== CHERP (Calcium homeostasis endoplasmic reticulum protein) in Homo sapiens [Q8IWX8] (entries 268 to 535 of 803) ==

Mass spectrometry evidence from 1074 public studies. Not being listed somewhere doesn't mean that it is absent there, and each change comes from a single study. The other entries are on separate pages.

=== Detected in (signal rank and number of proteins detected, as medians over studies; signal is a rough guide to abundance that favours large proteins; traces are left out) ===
  BxPC-3 cells; rank 1200 of 3400 (2 studies)
  breast cell lines; rank 980 of 2300 (1 study)
  kidney tubular epithelial cells; rank 2000 of 9200 (1 study)
  fibroblasts; rank 1700 of 6800 (5 studies, 1100 to 2100)
  Expi293F cells; rank 1200 of 3400 (1 study)
  MUTZ-3 cells; rank 1300 of 4200 (1 study)
  neuroblastoma cells; rank 1100 of 2700 (2 studies, 660 to 1500)
  fibroblasts (Homo sapiens with human cytomegalovirus); rank 1700 of 6600 (1 study)
  pluripotent stem cells; rank 1500 of 5600 (1 study)
  activated CD4+ T cells; rank 1200 of 3400 (1 study)
  THP-1 cells; rank 1400 of 4800 (17 studies, middle half 1100 to 1500)
  NCI-H1650 cells; rank 1200 of 3300 (1 study)
  iPSC-derived retinal pigment epithelium; rank 1800 of 7600 (1 study)
  SK-BR-3 cells; rank 1500 of 5600 (3 studies, 990 to 1700)
  neural stem cells; rank 1900 of 8400 (2 studies, 1600 to 2100)
  SUP-T1 cells; rank 1100 of 2700 (2 studies, 760 to 1400)
  mesangial cells; rank 1700 of 6800 (1 study)
  pancreatic cancer cell lines; rank 1200 of 3500 (1 study)
  SK-N-BE(2)-C cells; rank 1400 of 4700 (1 study)
  CD4+ T cells; rank 1500 of 5200 (4 studies, 580 to 1800)
  BT12 cells; rank 1000 of 2400 (1 study)
  foreskin fibroblasts; rank 1800 of 7200 (1 study)
  mesenchymal stem cells; rank 1700 of 6900 (2 studies, 830 to 2700)
  pericytes; rank 1700 of 6500 (1 study)
  CD8+ CAR-T cells; rank 1700 of 6400 (1 study)
  PNT1A cells; rank 1500 of 5300 (1 study)
  DLD-1 cells; rank 1300 of 3800 (9 studies, middle half 1100 to 1500)
  A549-ACE2 cells (Homo sapiens with Severe acute respiratory syndrome-related coronavirus); rank 1600 of 5700 (1 study)
  OE33 cells; rank 1400 of 4600 (2 studies, 1400 to 1500)
  HPNE cells; rank 1500 of 4900 (1 study)
  induced regulatory T cells; rank 1300 of 3500 (1 study)
  MCF-7 cells; rank 1600 of 5200 (26 studies, middle half 1300 to 1900)
  SK-N-SH cells; rank 1200 of 3300 (1 study)
  HT-29 cells; rank 1800 of 7100 (6 studies, 760 to 2600)
  glioblastoma stem cells; rank 1200 of 2900 (2 studies, 1100 to 1300)
  astrocytes (Homo sapiens with Human immunodeficiency virus 1 with Severe acute respiratory syndrome coronavirus 2); rank 1600 of 5600 (1 study)
  C-28/I2 cells; rank 1300 of 3800 (1 study)
  SK-MEL-147 cells; rank 1900 of 8000 (1 study)
  BT-20 cells; rank 1700 of 6000 (2 studies, 1200 to 2200)
  HK-2 cells; rank 1500 of 4600 (2 studies, 1300 to 1700)
  HBLAK cells; rank 1100 of 2400 (1 study)
  skin tumor; rank 1800 of 6500 (1 study)
  chronic lymphocytic leukemia cells; rank 1400 of 3800 (3 studies, 1300 to 1400)
  brainstem organoids; rank 1200 of 3000 (1 study)
  LM3 cells; rank 1600 of 5300 (1 study)
  SK-N-SH cells (Homo sapiens with Japanese encephalitis virus); rank 1300 of 3200 (1 study)
  NCM460 cells; rank 820 of 1300 (1 study)
  LS174T cells; rank 1500 of 4700 (2 studies, 1200 to 1900)
  colon cancer cells; rank 1700 of 6100 (1 study)
  Calu-3 cells; rank 1900 of 7400 (2 studies, 1000 to 2800)
  Panc 10.05 cells; rank 1700 of 5500 (1 study)
  BE(2)-C cells; rank 1700 of 5400 (2 studies, 1500 to 1800)
  THP-1 macrophages (Homo sapiens with Vaccinia virus); rank 1900 of 7200 (1 study)
  H460 cells; rank 1600 of 4800 (2 studies, 1500 to 1600)
  oral squamous cell carcinoma; rank 1500 of 4600 (1 study)
  HepG2 cells; rank 1800 of 6000 (20 studies, middle half 1300 to 2000)
  pancreatic cancer cells; rank 1800 of 6300 (3 studies, 1200 to 2200)
  glioblastoma cells; rank 1800 of 6400 (5 studies, 1300 to 4200)
  astrocytes (Homo sapiens with Severe acute respiratory syndrome coronavirus 2); rank 1700 of 5600 (1 study)
  vertebra bone marrow; rank 1700 of 5400 (1 study)
  iPS cells; rank 1300 of 3400 (5 studies, 970 to 1500)
  SK-N-SH cells (Homo sapiens with West Nile virus); rank 1300 of 3200 (1 study)
  UM-UC-3 cells; rank 1500 of 4100 (2 studies, 1200 to 1800)
  OVCAR-8 cells; rank 1800 of 6300 (2 studies, 1200 to 2400)
  A-498 cells; rank 1700 of 5300 (2 studies, 1600 to 1700)
  iPSC-derived astrocytes (Homo sapiens with JC polyomavirus); rank 2000 of 7600 (1 study)
  induced hepatocytes; rank 1800 of 5900 (1 study)
  lung adenocarcinoma cells; rank 1900 of 7100 (2 studies, 670 to 3200)
  SK-OV-3 cells; rank 1500 of 4400 (4 studies, 960 to 1800)
  LNCaP cells; rank 1600 of 5000 (8 studies, middle half 1400 to 1900)
  143B cells; rank 1600 of 4500 (1 study)
  pancreas; rank 1700 of 5400 (4 studies, 1500 to 2200)
  H4 cells; rank 1700 of 5100 (1 study)
  Caki-1 cells; rank 1300 of 3400 (1 study)
  HFFF2 cells; rank 1900 of 6700 (1 study)
  RPTEC/TERT1 cells; rank 1300 of 3300 (2 studies, 1300 to 1400)
  lymphoblastoid cells; rank 1400 of 3600 (2 studies, 990 to 1800)
  THP-1 cells (Homo sapiens with Semliki Forest virus); rank 1600 of 4900 (1 study)
  2102Ep cells; rank 1300 of 3200 (1 study)
  U-87 MG cells; rank 2000 of 7400 (3 studies, 1700 to 2100)
  Calu-3 cells (Homo sapiens with Severe acute respiratory syndrome coronavirus 2); rank 2000 of 7400 (4 studies, 1200 to 2900)
  induced neurons; rank 1900 of 6700 (4 studies, 1800 to 2100)
  DKFZ-BT66 cells; rank 1800 of 5700 (1 study)
  bone marrow mesenchymal stem cells; rank 1800 of 5500 (2 studies, 1700 to 1800)
  MCF10A cells; rank 1900 of 6300 (7 studies, 1100 to 2300)
  differentiated neural progenitor cells; rank 1800 of 5900 (1 study)
  ovarian tumor; rank 2000 of 7300 (3 studies, 1700 to 2800)
  HFFF-TERT fibroblasts (Homo sapiens with Vaccinia virus); rank 2000 of 6900 (2 studies, 1300 to 2700)
  liver metastasis; rank 2000 of 7000 (1 study)
  SCC61 cells; rank 1400 of 3300 (1 study)
  NCI-H1975 cells; rank 1800 of 5500 (2 studies, 1400 to 2100)
  HFFF-TERT fibroblasts; rank 2000 of 6900 (2 studies, 1300 to 2700)
  ARPE-19 cells; rank 1900 of 6600 (2 studies, 1800 to 2000)
  MDA-MB-231 cells; rank 1600 of 4700 (33 studies, middle half 1300 to 2000)
  CuFi-5 cells; rank 1500 of 3700 (1 study)
  JSQ-3 cells; rank 1400 of 3300 (1 study)
  BT-549 cells; rank 1900 of 5900 (4 studies, 1500 to 2400)
  bone marrow plasma cells; rank 1700 of 4900 (2 studies, 1400 to 2000)
  H441 cells; rank 2100 of 7600 (3 studies, 1400 to 3200)
  liver sinusoidal endothelial cells; rank 2000 of 6800 (1 study)
  HMy2.C1R cells; rank 2100 of 7700 (1 study)
  iPSC-derived cardiomyocytes; rank 1900 of 6200 (5 studies, 1400 to 2900)
  T cells; rank 1600 of 4000 (5 studies, 1200 to 2200)
  NCI-H838 cells; rank 1400 of 3100 (1 study)
  A549 cells; rank 1900 of 6200 (27 studies, middle half 1600 to 2300)
  pancreatic stroma; rank 1800 of 5300 (1 study)
  T47D cells; rank 1700 of 4800 (7 studies, 830 to 2100)
  SW480 and SW620 cells; rank 1500 of 3700 (1 study)
  AC16 cells (Homo sapiens with Severe acute respiratory syndrome coronavirus 2); rank 1600 of 4400 (1 study)
  ECRF24 cells; rank 1400 of 3300 (1 study)
  HCCLM3 cells; rank 1900 of 5800 (1 study)
  lung microvascular endothelial cells; rank 1700 of 4600 (1 study)
  WPMY-1 cells; rank 1400 of 3100 (1 study)
  SW1710 cells; rank 1300 of 2500 (1 study)
  glioma stem cells; rank 2100 of 7000 (3 studies, 1200 to 3800)
  epidermis of skin equivalent; rank 1500 of 3700 (1 study)
  HK-2 cells (Homo sapiens with Severe acute respiratory syndrome coronavirus 2); rank 1700 of 4300 (1 study)
  lentoid bodies; rank 2400 of 8700 (1 study)
  intestinal epithelial cell monolayers; rank 1900 of 5500 (1 study)
  SiHa cells (Homo sapiens with Human papillomavirus type 16); rank 1600 of 3900 (1 study)
  pancreatic tumor; rank 2300 of 8200 (2 studies, 1800 to 2800)
  umbilical cord blood; rank 1200 of 2200 (1 study)
  Hs 578T cells; rank 1900 of 5600 (2 studies, 1500 to 2300)
  retinal pigment epithelium; rank 2100 of 7100 (1 study)
  AsPC-1 cells; rank 1600 of 4000 (3 studies, 1500 to 1600)
  Ishikawa cells; rank 1900 of 5400 (2 studies, 1700 to 2000)
  epidermis; rank 1300 of 2600 (1 study)
  Panc-1 cells; rank 2100 of 6600 (5 studies, 1600 to 2600)
  mobilized peripheral blood CD34+ cells; rank 2300 of 8300 (1 study)
  GAMG cells; rank 2100 of 7000 (2 studies, 1900 to 2300)
  PC-3 cells; rank 1800 of 5200 (9 studies, middle half 1700 to 2000)
  PC-3 and PC-3M cells; rank 1300 of 2600 (1 study)
  enteroids; rank 2000 of 6300 (1 study)
  intermediate monocytes; rank 1600 of 4100 (1 study)
  THP-1 macrophages; rank 1900 of 5500 (7 studies, 1500 to 3000)
  low-grade serous ovarian carcinoma cell lines; rank 1900 of 5500 (1 study)
  EGI-1 cells; rank 1900 of 5800 (1 study)
  Ewing sarcoma cells; rank 2200 of 7300 (1 study)
  BT40 cells; rank 1700 of 4600 (1 study)
  AGS cells; rank 1900 of 5300 (3 studies, 1800 to 2000)
  AC16 cells; rank 2100 of 6500 (2 studies, 1600 to 2500)
  T24 cells; rank 1700 of 4400 (4 studies, 1400 to 3400)
  NCI-H23 cells; rank 1900 of 5400 (2 studies, 1500 to 2300)
  HBEC3-KT cells; rank 1800 of 4600 (1 study)
  pluripotent stem cell-derived neurons; rank 1700 of 4100 (1 study)
  osteoblasts; rank 2200 of 7100 (1 study)
  bone marrow leukemic blasts; rank 1200 of 2200 (1 study)
  VL-17A cells; rank 2000 of 6100 (1 study)
  nasal mucosa; rank 1700 of 4000 (1 study)
  ventricular zone; rank 1300 of 2600 (1 study)
  spleen; rank 1500 of 3200 (1 study)
  Capan-2 cells; rank 1600 of 3700 (2 studies)
  WM239A cells; rank 2300 of 7200 (1 study)
  trophoblast stem cells; rank 1900 of 5200 (2 studies, 1700 to 2100)
  coronary artery endothelial cells; rank 1800 of 4800 (2 studies, 1300 to 2400)
  tumor; rank 2100 of 6200 (1 study)
  U2OS cells; rank 1900 of 5000 (19 studies, middle half 1500 to 2300)
  epidermal keratinocytes; rank 1600 of 3400 (2 studies, 1100 to 2000)
  BLM cells; rank 2400 of 7700 (1 study)
  HSC-6 cells; rank 1500 of 3200 (1 study)
  A549 cells (Homo sapiens with Severe acute respiratory syndrome coronavirus 2); rank 1800 of 4500 (3 studies, 1500 to 2000)
  Caki-2 cells; rank 1500 of 3300 (1 study)
  pancreatic neuroendocrine neoplasm; rank 2200 of 7000 (1 study)
  prostate cancer organoids; rank 2300 of 7100 (1 study)
  astrocytes; rank 1700 of 4000 (2 studies, 1400 to 2000)
  pheochromocytoma cells; rank 1600 of 3600 (1 study)
  leukemic stem/progenitor cells; rank 2400 of 7800 (1 study)
  DAOY cells; rank 2100 of 5900 (2 studies)
  MelJuSo cells; rank 1900 of 5000 (2 studies, 1800 to 2100)
  HPAF-II cells; rank 1700 of 3800 (2 studies, 1500 to 1900)
  keratinocytes; rank 1800 of 4200 (4 studies, 1500 to 2500)
  cortical organoids; rank 1900 of 4900 (4 studies, 1600 to 2400)
  H1792 cells; rank 1500 of 2900 (1 study)
  HD-MB03 cells; rank 1800 of 4300 (2 studies, 1400 to 2200)
  kidney organoids; rank 1700 of 3800 (2 studies, 1400 to 2000)
  regulatory T cells; rank 1500 of 3100 (1 study)
  urothelial tumor cells; rank 1700 of 3700 (1 study)
  LPS141 cells; rank 2300 of 6600 (1 study)
  H1975 cells; rank 1500 of 3000 (1 study)
  endothelial cells; rank 1800 of 4300 (1 study)
  conventional CD4+ T cells; rank 1500 of 3000 (1 study)
  HFFF-TERT fibroblasts (Homo sapiens with human cytomegalovirus); rank 2100 of 5800 (1 study)
  prostate tumor orthograft (Homo sapiens with Mus musculus); rank 1500 of 3000 (1 study)
  breast tumor; rank 1900 of 4700 (4 studies, 1100 to 2500)
  monocytes; rank 1600 of 3400 (2 studies, 1400 to 1900)
  telencephalic organoids; rank 2200 of 5900 (1 study)
  SK-N-SH cells (Homo sapiens with Severe acute respiratory syndrome coronavirus 2); rank 1900 of 4600 (1 study)
  CD8+ T cells; rank 1500 of 2800 (2 studies, 1300 to 1600)
  endometrium; rank 1800 of 4000 (1 study)
  U251 cells; rank 2100 of 5400 (3 studies, 1500 to 2100)
  92-1 cells; rank 1500 of 2900 (1 study)
  brain microvascular endothelial cells; rank 2000 of 4900 (5 studies, 1700 to 2200)
  iPSC-derived cardiomyocyte differentiation culture; rank 1900 of 4400 (1 study)
  RPE1 cells; rank 1900 of 4600 (3 studies, 1900 to 2300)
  valve interstitial cells; rank 2500 of 7600 (1 study)
  cortical plate; rank 1500 of 2600 (1 study)
  CD3+ T cells; rank 1600 of 3100 (1 study)
  aortic endothelial cells; rank 2300 of 6100 (2 studies, 1800 to 2700)
  kidney tubulointerstitium; rank 2400 of 6800 (1 study)
  SK-MEL-2 cells; rank 2400 of 6600 (1 study)
  organotypic epidermis; rank 2400 of 6700 (1 study)
  pelvis; rank 2200 of 5400 (1 study)
  germinal vesicle oocytes; rank 2300 of 6000 (1 study)
  WM-266-4 cells; rank 1500 of 2500 (1 study)
  UPMM3 cells; rank 1700 of 3200 (1 study)
  451Lu cells; rank 1800 of 4000 (1 study)
  brain endothelial cells; rank 2700 of 8500 (1 study)
  THP-1 cells (Homo sapiens with Mycobacterium marinum); rank 1600 of 3100 (1 study)
  midbrain organoids; rank 2300 of 6300 (1 study)
  IMR-32 cells; rank 1700 of 3200 (1 study)
  bladder cancer cell lines; rank 2100 of 4900 (1 study)
  GP2d cells; rank 2300 of 6200 (1 study)
  epithelial cells; rank 1600 of 2900 (1 study)
  cancer-associated fibroblasts; rank 2400 of 6700 (2 studies, 1700 to 3200)
  SU-DIPGXIII cells; rank 1500 of 2600 (1 study)
  RCC4 cells; rank 2400 of 6300 (1 study)
  exocrine pancreas parenchyma; rank 2300 of 5900 (1 study)
  metastatic pancreatic ductal adenocarcinoma tumor; rank 2500 of 7000 (1 study)
  transplanted colon organoids; rank 2100 of 4700 (1 study)
  dermal microvascular endothelial cells; rank 2500 of 6700 (2 studies, 2300 to 2600)
  MNT-1 cells; rank 2300 of 5800 (2 studies, 2000 to 2600)
  SCC-25 cells; rank 1700 of 3300 (1 study)
  pelvis bone marrow; rank 2200 of 5500 (1 study)
  SK-HEP-1 cells; rank 1800 of 3600 (1 study)
  H4 neuroglioma cells; rank 1800 of 3500 (1 study)
  A1847 cells; rank 2000 of 4400 (1 study)
  bronchial epithelial cells (Homo sapiens with Severe acute respiratory syndrome coronavirus 2); rank 2200 of 5400 (1 study)
  pancreatic stellate cells; rank 2000 of 4200 (1 study)
  meibomian gland carcinoma cells; rank 1900 of 3800 (1 study)
  lung; rank 2600 of 7300 (4 studies, 1600 to 2700)
  Patu-T cells; rank 1600 of 2800 (1 study)
  MDA-MB-435 cells; rank 1400 of 2000 (1 study)
  kidney endothelial cells; rank 2900 of 8500 (1 study)
  HUVEC; rank 2500 of 6500 (5 studies, 1900 to 3100)
  UPMD2 cells; rank 1700 of 3200 (1 study)
  HFF-1 cells (Homo sapiens with Human betaherpesvirus 5); rank 2200 of 5100 (1 study)
  OKF6/TERT1 cells; rank 2000 of 4100 (1 study)
  ACHN cells; rank 1800 of 3400 (1 study)
  adipose-derived stem cells; rank 1700 of 3100 (1 study)
  ChiPS4 cells; rank 1900 of 3900 (1 study)
  lung endothelial cells; rank 2900 of 8500 (1 study)
  podocytes; rank 1500 of 2400 (1 study)
  cardiac organoids; rank 2500 of 6600 (1 study)
  Huh7 xenograft tumor (Homo sapiens with Mus musculus); rank 2100 of 4400 (1 study)
  trophectoderm stem cells; rank 1700 of 3000 (1 study)
  bronchial epithelial cells (Homo sapiens with Severe acute respiratory syndrome-related coronavirus); rank 2300 of 5400 (1 study)
  HPDE cells; rank 1600 of 2500 (1 study)
  iPSC-derived microglia; rank 2600 of 6700 (2 studies, 1800 to 3300)
  head and neck squamous cell carcinoma tumor; rank 3000 of 9200 (1 study)
  endothelial colony forming cells; rank 2900 of 8300 (1 study)
  adipose tissue mast cells; rank 1700 of 3000 (1 study)
  bronchial epithelial cells; rank 2300 of 5500 (1 study)
  CHLA-266 cells; rank 1700 of 2700 (1 study)
  skull bone marrow; rank 2100 of 4300 (1 study)
  LGG275 astrocytoma cells; rank 2300 of 5300 (1 study)
  UPMM2 cells; rank 1700 of 3000 (1 study)
  NCI-H2030 cells; rank 2400 of 5600 (2 studies, 2000 to 2800)
  granulosa cells; rank 2300 of 5200 (2 studies, 1900 to 2600)
  synovial membrane; rank 2700 of 7000 (1 study)
  brain organoids (Homo sapiens with Oropouche virus); rank 2300 of 5200 (1 study)
  iPSC-derived astrocytes; rank 2700 of 6800 (4 studies, 1900 to 3200)
  LX-2 cells; rank 2800 of 7300 (2 studies, 1900 to 3600)
  colon mucosa; rank 2100 of 4200 (3 studies, 2000 to 3000)
  LN-229 cells; rank 1700 of 2900 (1 study)
  ERα-CALUX cells; rank 2200 of 4700 (1 study)
  vertebra; rank 2500 of 5700 (1 study)
  esophagus; rank 2500 of 5900 (2 studies, 2200 to 2900)
  monocyte-derived macrophages; rank 2500 of 5700 (6 studies, 1900 to 3700)